Mus musculus Me1 NADP-dependent malic enzyme (entries 1 to 238 of 477)

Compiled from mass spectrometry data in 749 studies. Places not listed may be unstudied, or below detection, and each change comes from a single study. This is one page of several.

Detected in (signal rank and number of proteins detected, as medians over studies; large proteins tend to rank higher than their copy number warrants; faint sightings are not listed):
• adipose tissue; no. 35 of 6500 (1 study)
• epididymal white adipose tissue; no. 43 of 4800 (5 studies, 36 to 120)
• gonadal adipose tissue; no. 76 of 6400 (1 study)
• subcutaneous white adipose tissue; no. 92 of 6100 (3 studies, 81 to 100)
• subcutaneous adipose tissue; no. 97 of 6200 (2 studies, 76 to 120)
• nucleus pulposus; no. 83 of 4300 (1 study)
• testis; no. 94 of 5200 (9 studies, middle half 48 to 140)
• visceral adipose tissue; no. 110 of 6300 (2 studies, 83 to 140)
• round spermatids; no. 130 of 6100 (2 studies, 110 to 150)
• saliva; no. 100 of 2700 (1 study)
• brown adipose tissue; no. 120 of 3800 (12 studies, middle half 80 to 240)
• sperm; no. 130 of 4200 (3 studies, 110 to 160)
• granulosa cells; no. 120 of 3200 (1 study)
• iKras PDAC cells; no. 180 of 5100 (1 study)
• rectus femoris muscle; no. 130 of 2700 (1 study)
• ovary; no. 230 of 6900 (2 studies, 72 to 390)
• gonadal white adipose tissue; no. 96 of 1000 (1 study)
• gonadal white adipocytes; no. 260 of 7600 (1 study)
• lung fibroblasts; no. 300 of 7100 (1 study)
• kidney cortex; no. 150 of 1700 (1 study)
• liver; no. 260 of 4500 (94 studies, middle half 160 to 380)
• kidney; no. 280 of 4800 (28 studies, middle half 210 to 400)
• hepatoma cells; no. 390 of 8600 (1 study)
• lens fiber cells; no. 200 of 2300 (1 study)
• pancreatic cancer organoids; no. 310 of 5100 (1 study)
• muscle; no. 260 of 3500 (3 studies, 220 to 370)
• AML12 cells; no. 280 of 4100 (3 studies, 160 to 330)
• kidney tubules; no. 360 of 6100 (2 studies, 340 to 380)
• alveolar type 2 cells; no. 300 of 3700 (1 study)
• kidney (Mus musculus with Mouse kidney parvovirus); no. 230 of 2100 (1 study)
• tendon; no. 300 of 3600 (1 study)
• cortico-hippocampal neurons; no. 320 of 3800 (1 study)
• calvarial osteoblasts; no. 360 of 4800 (1 study)
• gastrocnemius muscle; no. 280 of 2700 (7 studies, 180 to 510)
• reprogrammed hepatocytes; no. 340 of 3800 (1 study)
• lacrimal gland; no. 210 of 1500 (1 study)
• cancer-associated fibroblasts; no. 420 of 5500 (1 study)
• B16 cells; no. 450 of 5600 (1 study)
• cortical astrocytes; no. 370 of 3900 (2 studies, 310 to 440)
• pancreatic cancer cells; no. 510 of 7100 (1 study)
• hepatocytes; no. 390 of 3900 (5 studies, 180 to 1600)
• primary hepatocytes; no. 450 of 4900 (2 studies, 240 to 670)
• urinary catheter (Mus musculus with Enterococcus faecalis); no. 76 of 140 (1 study)
• spinal cord neural stem cells; no. 480 of 5400 (1 study)
• Hepa 1-6 cells; no. 510 of 6100 (2 studies, 340 to 690)
• Y1 cells; no. 380 of 3400 (1 study)
• neural retina; no. 530 of 6200 (2 studies, 420 to 640)
• rod photoreceptors; no. 230 of 1100 (1 study)
• triceps brachii muscle; no. 310 of 2000 (1 study)
• cone photoreceptors; no. 240 of 1100 (1 study)
• muscle stem cells; no. 590 of 6900 (1 study)
• thalamus; no. 520 of 5200 (2 studies, 420 to 620)
• dorsal root ganglion; no. 640 of 7900 (3 studies, 570 to 730)
• C2C12 myoblasts; no. 300 of 1700 (1 study)
• extensor digitorum longus muscle; no. 420 of 3400 (2 studies, 340 to 510)
• lymph node fibroblastic reticular cells; no. 380 of 2800 (1 study)
• peripheral nerve; no. 400 of 2900 (1 study)
• mammary xenograft tumor (Homo sapiens with Mus musculus); no. 660 of 8100 (1 study)
• skeletal muscle; no. 430 of 3200 (16 studies, middle half 260 to 840)
• ascites; no. 290 of 1500 (2 studies, 270 to 310)
• stomach; no. 670 of 7700 (3 studies, 440 to 790)
• hippocampal slice culture; no. 330 of 1800 (1 study)
• aortic root; no. 400 of 2400 (1 study)
• cortical cultures; no. 520 of 4200 (1 study)
• aorta; no. 430 of 2800 (6 studies, 260 to 700)
• suprachiasmatic nucleus; no. 320 of 1500 (1 study)
• quadriceps muscle; no. 460 of 3100 (3 studies, 320 to 1200)
• astrocytes; no. 680 of 6800 (2 studies, 500 to 870)
• pericytes; no. 590 of 5000 (1 study)
• thoracic aorta; no. 750 of 7900 (1 study)
• urine; no. 380 of 2000 (1 study)
• small cell lung cancer cells; no. 650 of 5700 (1 study)
• diaphragm; no. 680 of 6100 (1 study)
• midbrain; no. 620 of 5100 (1 study)
• CLU177 cells; no. 590 of 4100 (1 study)
• blood serum; no. 270 of 840 (3 studies, 120 to 450)
• spinal cord stem cell cultures; no. 640 of 4900 (1 study)
• tenocytes; no. 720 of 6200 (1 study)
• LLC cells; no. 690 of 5500 (1 study)
• type II pneumocytes; no. 380 of 1600 (1 study)
• mixed forebrain culture; no. 560 of 3300 (1 study)
• pulmonary artery smooth muscle cells; no. 460 of 2200 (1 study)
• heart infarct border zone; no. 530 of 2900 (1 study)
• paw skin; no. 830 of 6900 (2 studies, 650 to 1000)
• lung tumor-derived cells; no. 420 of 1800 (1 study)
• retina; no. 550 of 3000 (16 studies, middle half 270 to 660)
• cortical cultures (Mus musculus with Human alphaherpesvirus 1); no. 640 of 4100 (1 study)
• E0771 cells; no. 780 of 6000 (1 study)
• bEnd.3 cells; no. 740 of 5300 (2 studies, 680 to 790)
• spinal cord; no. 600 of 3300 (6 studies, 400 to 1000)
• right atrium; no. 780 of 5500 (2 studies, 710 to 840)
• small intestine; no. 760 of 5200 (3 studies, 380 to 1700)
• submandibular gland; no. 670 of 3900 (1 study)
• GT1-7 cells; no. 660 of 3700 (1 study)
• cecum; no. 720 of 4200 (1 study)
• C2C12 cells; no. 880 of 6100 (2 studies, 770 to 980)
• hippocampal CA pyramidal cell layer; no. 690 of 3800 (1 study)
• NIH-3T3 cells; no. 740 of 4300 (9 studies, middle half 620 to 1200)
• fibroblasts; no. 910 of 6400 (2 studies, 740 to 1100)
• cardiomyocytes; no. 490 of 1800 (3 studies, 470 to 870)
• hippocampal neurons; no. 980 of 7300 (2 studies, 640 to 1300)
• heart; no. 690 of 3600 (35 studies, middle half 550 to 1100)
• embryonic fibroblasts; no. 800 of 4800 (26 studies, middle half 500 to 990)
• sciatic nerve; no. 860 of 5500 (6 studies, 290 to 1200)
• neural stem cells; no. 740 of 4000 (3 studies, 440 to 4500)
• hippocampus; no. 760 of 4200 (43 studies, middle half 640 to 940)
• large intestine; no. 1000 of 7300 (1 study)
• lung adenocarcinoma cells; no. 890 of 5500 (1 study)
• skin fibroblasts; no. 880 of 5400 (1 study)
• tibialis anterior muscle; no. 530 of 1900 (4 studies, 340 to 970)
• brain; no. 800 of 4400 (46 studies, middle half 640 to 1100)
• synovial fluid; no. 540 of 2000 (1 study)
• TtT/GF cells; no. 540 of 2000 (1 study)
• LM3 cells; no. 920 of 5800 (1 study)
• flexor digitorum brevis muscle; no. 500 of 1700 (1 study)
• lung; no. 870 of 5000 (21 studies, middle half 550 to 1500)
• blood plasma (Mus musculus with Candida albicans); no. 260 of 450 (1 study)
• spermatogonia; no. 1100 of 7300 (1 study)
• brainstem; no. 880 of 5000 (2 studies, 630 to 1100)
• cerebral cortex; no. 890 of 5000 (13 studies, middle half 790 to 1000)
• cortex; no. 830 of 4200 (3 studies, 650 to 830)
• left atrium; no. 930 of 5300 (2 studies, 840 to 1000)
• forebrain; no. 890 of 4700 (2 studies, 820 to 960)
• aortic arch; no. 580 of 1900 (2 studies, 500 to 650)
• thymus; no. 1200 of 7900 (2 studies, 490 to 1900)
• muscle-tendon junction; no. 780 of 3400 (1 study)
• right ventricle; no. 920 of 4800 (4 studies, 680 to 2400)
• soleus muscle; no. 880 of 4200 (7 studies, 340 to 1300)
• left ventricle; no. 940 of 4600 (7 studies, 210 to 2600)
• NSC-34 cells; no. 1100 of 6300 (1 study)
• olfactory bulb; no. 970 of 4800 (2 studies, 750 to 1200)
• heart left ventricle; no. 750 of 2900 (7 studies, 590 to 1400)
• sublingual gland; no. 880 of 3900 (1 study)
• NCU10K cells; no. 850 of 3600 (1 study)
• hypothalamus; no. 890 of 3900 (9 studies, middle half 830 to 930)
• ventral tegmental area; no. 810 of 3200 (1 study)
• oocytes; no. 650 of 2000 (6 studies, 410 to 910)
• ear dermis; no. 650 of 2000 (1 study)
• corpus callosum; no. 1100 of 5100 (2 studies, 780 to 1300)
• cultured hippocampal neurons; no. 1000 of 4400 (1 study)
• oocytes and preimplantation embryos; no. 780 of 2600 (1 study)
• skin; no. 780 of 2600 (4 studies, 700 to 1200)
• striatum; no. 1100 of 5400 (8 studies, middle half 850 to 1600)
• blood plasma; no. 480 of 960 (7 studies, 210 to 650)
• alveolar macrophages; no. 1000 of 4000 (1 study)
• skeletal muscle endothelial cells; no. 450 of 810 (1 study)
• spermatocytes; no. 1300 of 7000 (1 study)
• B16-F10 cells; no. 1400 of 7400 (1 study)
• ventral mesencephalon; no. 610 of 1500 (1 study)
• gastric epithelial cells; no. 1100 of 4400 (1 study)
• prefrontal cortex; no. 1200 of 5600 (4 studies, 240 to 1300)
• KPK cells; no. 1000 of 3700 (1 study)
• Pfa1 embryonic fibroblasts; no. 740 of 1900 (1 study)
• RIL-175 cells; no. 740 of 1900 (1 study)
• frontal cortex; no. 1100 of 4200 (3 studies, 680 to 1100)
• 2-cell embryo; no. 810 of 2200 (1 study)
• lung tumor; no. 1200 of 5000 (2 studies, 650 to 1800)
• cerebellum; no. 1000 of 3600 (11 studies, middle half 900 to 1200)
• cortical neurons (Mus musculus with West Nile virus); no. 1200 of 4800 (1 study)
• podocytes; no. 1300 of 5500 (2 studies, 420 to 2200)
• pancreatic islets; no. 1300 of 5700 (6 studies, 1100 to 1800)
• MPC3 cells; no. 900 of 2500 (1 study)
• back skin dermis; no. 780 of 1900 (1 study)
• CT26 cells; no. 840 of 2100 (1 study)
• medial forebrain bundle; no. 710 of 1500 (1 study)
• forepaw; no. 1100 of 3500 (1 study)
• Neuro-2a cells; no. 1400 of 5200 (4 studies, 860 to 2000)
• medial prefrontal cortex; no. 920 of 2400 (1 study)
• jejunum; no. 1400 of 5400 (3 studies, 1100 to 2300)
• back skin; no. 1200 of 3600 (1 study)
• brain endothelial cells; no. 1300 of 4900 (4 studies, 1200 to 2700)
• intestine; no. 1500 of 6000 (4 studies, 460 to 3100)
• heart endothelial cells; no. 560 of 820 (1 study)
• primary myoblasts; no. 1400 of 5000 (2 studies, 520 to 2200)
• morula; no. 1300 of 4300 (2 studies, 880 to 1800)
• late 1-cell embryo; no. 1500 of 5200 (2 studies, 1300 to 1700)
• 4-cell embryo; no. 1200 of 3600 (2 studies, 910 to 1500)
• 3T3-L1 adipocytes; no. 1100 of 3000 (1 study)
• hippocampal graft (Homo sapiens with Mus musculus); no. 1800 of 7600 (1 study)
• late 2-cell embryo; no. 1500 of 5200 (2 studies, 1300 to 1700)
• cardiac outflow tract; no. 1600 of 6200 (1 study)
• MII oocytes; no. 1500 of 5200 (3 studies, 620 to 1500)
• cortical thymic epithelial cells; no. 1100 of 2900 (1 study)
• BMA3.1A7 cells; no. 1500 of 5500 (1 study)
• pancreas; no. 1800 of 7400 (2 studies, 1200 to 2400)
• 1-cell embryo; no. 1100 of 2500 (1 study)
• mIMCD-3 cells; no. 1500 of 5100 (2 studies, 1300 to 1700)
• skeletal muscle fibers; no. 920 of 1800 (1 study)
• ML-1 cells; no. 1800 of 7000 (1 study)
• 8-cell embryo; no. 1300 of 3900 (2 studies, 1200 to 1500)
• mammary tumor cells; no. 1100 of 2800 (2 studies, 1100 to 1200)
• neuroblastoma tumor; no. 2000 of 8200 (2 studies, 1900 to 2100)
• BV-2 cells; no. 1700 of 6200 (3 studies, 600 to 2600)
• nucleus accumbens; no. 900 of 1700 (4 studies, 600 to 990)
• dentate gyrus granule cell layer; no. 1400 of 3700 (1 study)
• kidney medullary cells; no. 1400 of 4200 (1 study)
• caudate putamen; no. 860 of 1500 (1 study)
• N9 microglia; no. 1800 of 6300 (1 study)
• cerebrospinal fluid; no. 990 of 1900 (3 studies, 890 to 1000)
• Pfa1 cells; no. 1400 of 4100 (1 study)
• glomeruli; no. 2300 of 9700 (1 study)
• cortical neurons; no. 1700 of 5200 (8 studies, middle half 1300 to 2100)
• trachea; no. 820 of 1300 (1 study)
• MEF cells; no. 1700 of 5100 (1 study)
• cultured microglia; no. 1900 of 7000 (1 study)
• lens; no. 1300 of 3100 (2 studies, 1100 to 1500)
• Purkinje cells; no. 1200 of 2600 (1 study)
• circle of Willis; no. 1500 of 4000 (1 study)
• prostate; no. 1300 of 3100 (2 studies, 850 to 1800)
• glomerulus; no. 1600 of 4200 (5 studies, 550 to 3400)
• forebrain excitatory neurons; no. 1700 of 4700 (1 study)
• IMG microglial cells; no. 2200 of 7700 (2 studies, 1900 to 2500)
• colon; no. 1500 of 3400 (11 studies, middle half 1100 to 1600)
• C2C12 myotubes; no. 1500 of 3700 (4 studies, 1300 to 2300)
• primary neurons; no. 2400 of 9200 (1 study)
• intestinal organoids; no. 1900 of 5300 (2 studies, 1500 to 2200)
• kidney glomerulus; no. 2400 of 8800 (1 study)
• full-grown oocytes; no. 1500 of 3200 (2 studies, 900 to 2100)
• MH22a cells; no. 2200 of 6300 (1 study)
• blood myeloid cells; no. 2200 of 6000 (1 study)
• ileum; no. 1700 of 3800 (2 studies, 650 to 2800)
• J774A.1 cells; no. 2200 of 5900 (1 study)
• MIN6 cells; no. 2200 of 5600 (2 studies, 1900 to 2500)
• blastocyst; no. 2000 of 4400 (3 studies, 1600 to 2300)
• CGR8 cells; no. 2300 of 6000 (1 study)
• proximal colon; no. 2300 of 5900 (1 study)
• RAW264.7 cells; no. 2400 of 6200 (1 study)
• Ba/F3 cells; no. 2300 of 5700 (1 study)
• superior mesenteric artery; no. 1500 of 2400 (1 study)
• motor cortex; no. 1400 of 2100 (1 study)
• bone marrow-derived macrophages (Mus musculus with Mycobacterium avium); no. 1500 of 2100 (1 study)
• inhibitory forebrain neurons; no. 1900 of 3800 (1 study)
• spleen; no. 2900 of 8100 (7 studies, 1200 to 5100)
• gastruloids; no. 2400 of 5000 (1 study)
• embryonic stem cells; no. 2600 of 5300 (19 studies, middle half 1600 to 3400)
• liver sinusoidal endothelial cells; no. 2800 of 6500 (1 study)
• immortalized bone marrow-derived macrophages; no. 2600 of 5100 (3 studies, 2000 to 2800)
• bone marrow-derived macrophages; no. 2900 of 6200 (6 studies, 2400 to 3600)